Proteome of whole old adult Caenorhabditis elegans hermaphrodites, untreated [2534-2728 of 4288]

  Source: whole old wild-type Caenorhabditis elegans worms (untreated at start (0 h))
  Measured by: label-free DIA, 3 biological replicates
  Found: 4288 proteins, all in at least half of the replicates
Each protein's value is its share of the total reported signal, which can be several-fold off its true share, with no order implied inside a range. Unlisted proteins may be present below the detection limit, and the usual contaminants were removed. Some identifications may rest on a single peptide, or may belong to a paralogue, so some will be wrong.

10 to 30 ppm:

| gene name | accession | name |
| --- | --- | --- |
| amph-1 | Q21004 | Amphiphysin |
| aph-2 | Q23316 | Nicastrin |
| aps-1 | O16369 | AP complex subunit sigma |
| arrd-11 | O17981 | Arrestin C-terminal-like domain-containing protein |
| atg-18 | O16466 | Autophagy-related protein 18 |
| atgp-2 | G1K108 | Glycosyl hydrolase family 13 catalytic domain-containing protein |
| B0024.11 | Q17426 | Putative pseudouridine synthase B0024.11 |
| B0024.4 | Q17420 | CUB_2 domain-containing protein |
| B0207.6 | O01426 | GPN-loop GTPase 2 |
| B0391.3 | O62016 |  |
| bbln-1 | Q18012 | Bublin coiled-coil protein |
| bub-1 | Q21776 | Mitotic checkpoint serine/threonine-protein kinase bub-1 |
| C01A2.4 | O02208 | Charged multivesicular body protein 2b |
| C01B4.6 | G5ECR6 | Aldose 1-epimerase |
| C02F5.3 | P34280 | Uncharacterized GTP-binding protein C02F5.3 |
| C06E1.9 | P34304 | Uncharacterized protein C06E1.9 |
| C14C6.5 | A0A0K3AXM4 | ShKT domain-containing protein |
| C14H10.3 | B1Q254 | Pyridoxal-dependent decarboxylase domain-containing protein 1 |
| C18D11.1 | Q9XTZ4 | Uncharacterized protein |
| C29F7.2 | O17621 | CHK kinase-like domain-containing protein |
| C37H5.13 | Q95Q68 | Acyl-coenzyme A thioesterase 8 |
| C50D2.7 | Q86S40 | Probable ADP-dependent glucokinase |
| C54E4.5 | Q65CM5 | Inositol oxygenase |
| C55A6.4 | P90779 | DeHydrogenases, Short chain |
| ccdc-12 | Q95XJ1 | Coiled-coil domain-containing protein 12 |
| ccf-1 | Q17345 | CCR4-NOT transcription complex subunit 7 |
| cec-3 | P45968 | Chromo domain-containing protein cec-3 |
| ced-2 | Q9NHC3 | Cell death abnormality protein 2 |
| CELE_D2030.2 | P90788 | ATP-dependent Clp protease ATP-binding subunit clpX-like, mitochondrial |
| CELE_F01F1.15 | Q95QN1 | DUF3456 domain-containing protein |
| CELE_F01F1.2 | Q19093 | COX assembly mitochondrial protein |
| CELE_F10D11.6 | H9G2Z8 | BPI1 domain-containing protein |
| CELE_F32D1.7 | O16291 | Protein lilliputian |
| CELE_F33H2.6 | O62216 | Regulator of microtubule dynamics protein 1 |
| CELE_F35G2.1 | Q20063 | Sulfhydryl oxidase |
| CELE_F44E2.10 | Q95QG1 | Malectin domain-containing protein |
| CELE_F46C8.8 | Q9GYP1 | Uncharacterized protein |
| CELE_F49D11.10 | A7DT40 | WD_REPEATS_REGION domain-containing protein |
| CELE_F57C2.5 | O62265 | Strictosidine synthase conserved region domain-containing protein |
| CELE_H14E04.2 | H2L0A4 | Winged helix-turn-helix domain-containing protein |
| CELE_H35B03.1 | Q9TYZ4 | START domain-containing protein |
| CELE_K08F4.3 | Q21352 | Translocon-associated protein subunit beta |
| CELE_K12H6.6 | Q9N5G9 | TLC domain-containing protein |
| CELE_M01B12.4 | H2KZB7 | Ensconsin |
| CELE_R04F11.3 | Q21730 | DNA polymerase delta subunit 3 |
| CELE_R07E3.1 | Q21810 | Pept_C1 domain-containing protein |
| CELE_R10F2.6 | O01913 | Tyrosine-protein phosphatase domain-containing protein |
| CELE_T12G3.4 | Q22437 | Strictosidine synthase conserved region domain-containing protein |
| CELE_W02H5.8 | Q9N5C4 | Triokinase/FMN cyclase |
| CELE_W09B6.4 | H2L0M1 | Elongator complex protein 5 |
| CELE_W09D10.4 | O18183 | Protein phosphatase |
| CELE_Y18H1A.4 | Q9BL94 | Histidine phosphatase family protein |
| CELE_Y48A6B.10 | F3Y5Q2 |  |
| CELE_Y4C6B.7 | Q7YZG3 | Activin_recp domain-containing protein |
| CELE_Y54F10AL.1 | H2KZK9 | GDT1 family protein |
| CELE_Y54H5A.2 | Q9BL64 | Protein HGH1 homolog |
| CELE_Y55F3AR.2 | Q9N357 | Thioredoxin domain-containing protein |
| CELE_Y56A3A.7 | A7DTF5 | Homeobox protein cut-like |
| CELE_Y58A7A.1 | D6RYD3 | Copper transport protein |
| CELE_Y76B12C.3 | Q9N4C6 | Selenoprotein F |
| CELE_ZK1055.6 | H2KZM0 | Protein F37C4.5 |
| CELE_ZK1127.13 | E1B6Q6 | Phage tail protein |
| CELE_ZK1127.6 | Q23398 |  |
| CELE_ZK185.3 | O44195 | Glycine N-acyltransferase-like protein |
| CELE_ZK899.2 | Q23660 | Acyltransferase 3 domain-containing protein |
| CELE_ZK973.11 | Q9N4L6 | Thioredoxin domain-containing protein |
| cest-2.1 | G5EDJ7 | Carboxylesterase type B domain-containing protein |
| cest-33 | Q07085 | Esterase cest-33 |
| cest-35.1 | O16497 | Carboxylic ester hydrolase |
| chpf-1 | Q23643 | EF-hand domain-containing protein |
| cids-2 | A5Z2V0 | CID domain-containing protein |
| cls-2 | K8ESK4 | TOG domain-containing protein |
| cogc-8 | O44502 | Conserved oligomeric Golgi complex subunit 8 |
| col-149 | Q17417 | Nematode cuticle collagen N-terminal domain-containing protein |
| cpr-3 | P43507 | Cathepsin B-like cysteine proteinase 3 |
| cyn-12 | Q18445 | Peptidyl-prolyl cis-trans isomerase |
| daf-31 | O61219 | N-alpha-acetyltransferase daf-31 |
| ddx-23 | Q95QN2 | Probable ATP-dependent RNA helicase DDX23 |
| dli-1 | G5ECK7 | Dynein light intermediate chain |
| dnj-30 | Q95Y44 | J domain-containing protein |
| dyrb-1 | Q22752 | Dynein light chain roadblock |
| eas-1 | Q20263 | Probable Golgi transport protein 1 |
| eat-3 | Q18965 | Dynamin-like GTPase OPA1, mitochondrial |
| ehbp-1 | G5ECW3 | EH domain-binding protein 1 |
| emb-27 | G5EG38 | Cell division cycle protein 16 homolog |
| emc-1 | H2L0C0 | ER membrane protein complex subunit 1 |
| emc-2 | O76630 | ER membrane protein complex subunit 2 |
| enpp-1 | P90754 | Ectonucleotide pyrophosphatase/phosphodiesterase C27A7.1 |
| eol-1 | A5JYX9 | Decapping nuclease |
| ero-1 | Q7YTU4 | Endoplasmic reticulum oxidoreductin-1 |
| F14E5.2 | Q19459 | Golgi apparatus protein 1 homolog |
| F40B5.2 | Q09320 | Putative metallophosphoesterase F40B5.2 |
| F42H10.3 | P34416 | LIM and SH3 domain protein F42H10.3 |
| F44B9.2 | P34423 | Uncharacterized protein F44B9.2 |
| fars-2 | G5ECI8 | phenylalanine--tRNA ligase |
| fce-1 | Q9XVE5 | CAAX prenyl protease 1 homolog |
| gba-3 | G5ECR8 | Putative glucosylceramidase 3 |
| gck-3 | G5EEN4 | Germinal center kinase 3 |
| gclm-1 | A9CZN9 | GCS light chain |
| ger-1 | G5EER4 | GDP-L-fucose synthase |
| gna-1 | Q17427 | Glucosamine 6-phosphate N-acetyltransferase |
| grd-13 | Q7Z2A9 | GRounDhog (Hedgehog-like family) |
| gsa-1 | Q7KPV0 | Guanine nucleotide-binding protein G(s) subunit alpha |
| gst-28 | Q9NAB2 | glutathione transferase |
| gst-4 | Q21355 | Glutathione S-transferase 4 |
| hda-1 | O17695 | Histone deacetylase 1 |
| henn-1 | P34283 | Small RNA 2'-O-methyltransferase |
| hil-5 | O01833 | Histone H1.5 |
| hmg-3 | O01683 | FACT complex subunit ssrp1-B |
| icp-1 | G5EE37 | Incenp-like protein ICP-1 |
| ifd-1 | Q86DC6 | Intermediate filament protein ifd-1 |
| ife-4 | Q22888 | Eukaryotic translation initiation factor 4E-4 |
| ify-1 | Q18235 | Securin-like protein |
| imp-3 | A0A0K3AUD2 | IntraMembrane Protease (IMPAS) family |
| laat-1 | Q95XZ6 | Lysosomal amino acid transporter 1 |
| lact-9 | O62481 | Beta-lactamase-related domain-containing protein |
| leo-1 | Q17431 | RNA polymerase-associated protein LEO1 |
| lim-9 | A0A0K3AQM0 | Protein espinas |
| lis-1 | Q9NDC9 | Lissencephaly-1 homolog |
| lys-2 | O62416 | Lysozyme-like protein 2 |
| mat-3 | Q19294 | Cell division cycle protein 23 homolog |
| mex-3 | Q95R07 | K Homology domain-containing protein |
| mrp-3 | Q19048 | ABC transmembrane type-1 domain-containing protein |
| mrpl-44 | P34384 | Large ribosomal subunit protein mL44 |
| mrps-22 | Q9U3Q0 | Mitochondrial Ribosomal Protein, Small |
| ncl-1 | P34611 | B-box type zinc finger protein ncl-1 |
| nos-3 | O18218 | Nanos-type domain-containing protein |
| npp-5 | Q19131 | Nuclear pore complex protein 5 |
| npp-6 | P91350 | NUP160 middle TPR domain-containing protein |
| nprt-1 | Q95XX1 | Nicotinate phosphoribosyltransferase |
| obr-4 | O01686 | Oxysterol-binding protein |
| pafo-1 | P90783 | RNA polymerase II-associated factor 1 homolog |
| papl-1 | F5GUC7 | Purple acid phosphatase |
| penr-1 | O16487 | HMG box domain-containing protein |
| pes-2.1 | G5ECQ5 | F-box domain-containing protein |
| pes-8 | Q19573 |  |
| pgrn-1 | Q7JKP2 | ProGRaNulin homolog |
| phip-1 | P90861 | Sex-regulated protein janus-B |
| plrg-1 | G5EEL2 | Pleiotropic regulator 1 |
| pnn-1 | Q95ZQ5 | Pinin/SDK/MemA protein domain-containing protein |
| pnpt-1 | Q965N3 | polyribonucleotide nucleotidyltransferase |
| pot-2 | O45595 | Protection of telomeres homolog 2 |
| pqn-39 | Q20576 | PCI domain-containing protein |
| psd-1 | Q10949 | Phosphatidylserine decarboxylase proenzyme, mitochondrial |
| R05D3.9/R05D3.10 | P34542 | Uncharacterized protein R05D3.9 |
| R151.8A | G5EG26 | R151.8A protein |
| rba-1 | P90917 | Probable histone-binding protein rba-1 |
| retr-1 | P34431 | Retrotransposon-like protein 1 |
| rha-1 | Q22307 | ATP-dependent RNA helicase A |
| rig-3 | Q18806 | Neuronal immunoglobulin domain-containing protein rig-3 |
| rnp-6 | Q9N3S4 | Poly(U)-binding-splicing factor rnp-6 |
| rpap-2 | P30641 | Putative RNA polymerase II subunit B1 CTD phosphatase rpap-2 |
| rpb-4 | O02092 | RNA polymerase Rpb4/RPC9 core domain-containing protein |
| seld-1 | O62461 | Probable selenide, water dikinase |
| selt-1.1 | Q9U3N5 | Thioredoxin reductase-like selenoprotein T homolog selt-1.1 |
| sftb-6 | Q8ITY4 | Splicing factor 3B subunit 6-like protein |
| sfxn-1.5 | Q22161 | Sidoreflexin |
| sid-2 | G5EEV9 | Systemic RNA interference defective protein 2 |
| slc-25a21 | O62347 | Mitochondrial 2-oxodicarboxylate carrier |
| smk-1 | H2KYN6 | Serine/threonine-protein phosphatase 4 regulatory subunit 3-like central domain-containing protein |
| snx-1 | Q9GYJ9 | PX domain-containing protein |
| spl-1 | Q9Y194 | Sphingosine-1-phosphate lyase |
| spt-5 | Q21338 | Transcription elongation factor SPT5 |
| sptf-3 | Q9XW26 | Specificity protein transcription factor 3 |
| suox-1 | Q9XTQ8 | sulfite oxidase |
| swsn-4 | G5EF53 | SWI/SNF chromatin remodeling complex core catalytic subunit swsn-4 |
| szy-20 | G5EGU9 | Suppressor of zyg-1 protein 20 |
| T09B9.4 | Q09350 | Uncharacterized protein T09B9.4 |
| tag-123 | O17388 | Transmembrane 9 superfamily member |
| tag-131 | Q9XXA7 | Neuferricin homolog |
| tag-153 | H2L031 | NOT2/NOT3/NOT5 C-terminal domain-containing protein |
| tag-72 | Q9XVS1 | mRNA cap guanine-N(7) methyltransferase |
| tag-96 | O01969 | Galactokinase |
| tlk-1 | P34314 | Serine/threonine-protein kinase tousled-like 1 |
| tnc-2 | Q09665 | Troponin C, isoform 2 |
| tnt-3 | B9WRS6 | TropoNin T |
| tre-3 | F5GUD3 | Trehalase |
| trpp-3 | P34605 | Trafficking protein particle complex subunit 3 homolog |
| ttb-1 | O16991 | Transcription initiation factor IIB |
| ttr-53 | Q22500 | Transthyretin-like family protein |
| txdc-9 | Q11183 | Thioredoxin domain-containing protein 9 |
| txt-17 | Q19616 | Transcellular chaperone signaling (X)cross tissue |
| ubh-1 | Q9UAV3 | Ubiquitin carboxyl-terminal hydrolase |
| ugt-31 | Q86S61 | glucuronosyltransferase |
| ugt-49 | Q17399 | UDP-glucuronosyltransferase |
| ula-1 | Q18217 | NEDD8-activating enzyme E1 regulatory subunit |
| unc-132 | H2L0N0 | NadR/Ttd14 AAA domain-containing protein |
| unc-25 | G5EDB7 | Glutamate decarboxylase 1 |
| unc-64 | O16000 | Syntaxin-1A homolog |
| unc-94 | O01479 | Tropomodulin |
| W03G11.3 | P49713 | Putative alpha-L-fucosidase |
| Y18D10A.3 | Q9XW15 | NAD(P)H-hydrate epimerase |
| Y53F4B.39 | Q95Q18 | Beta-lactamase-like protein 2 homolog |
| Y71F9B.2 | Q9N4G7 | Phosphatidate cytidylyltransferase, mitochondrial |
| ZK512.2 | P34640 | Probable ATP-dependent RNA helicase DDX55 homolog |